## N6-Methyladenine

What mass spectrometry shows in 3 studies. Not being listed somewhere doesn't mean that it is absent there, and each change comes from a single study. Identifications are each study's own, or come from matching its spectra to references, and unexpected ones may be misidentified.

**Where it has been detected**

• latex (Hevea brasiliensis) — 1 study
• small intestine contents (Mus musculus) — 1 study
• surface seawater (microbial community) — 1 study
• deep chlorophyll maximum (microbial community) — 1 study